Trypanosoma cruzi CCR4-NOT transcription complex subunit 3 (Tc00.1047053504043.10) [Q4CLL9]

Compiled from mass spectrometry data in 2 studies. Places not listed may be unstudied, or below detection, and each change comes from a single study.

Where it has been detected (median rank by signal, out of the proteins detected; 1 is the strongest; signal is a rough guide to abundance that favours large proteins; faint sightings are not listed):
* amastigotes [rank 900 of 4700 (1 study)]
* epimastigotes [rank 1600 of 7500 (1 study)]
* trypomastigotes [rank 1200 of 3400 (1 study)]
* cultured cells [rank 1100 of 1900 (1 study)]

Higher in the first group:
* Trypanosoma cruzi CL Brener parasites | amastigote vs epimastigote stage | 1.8× (n=8)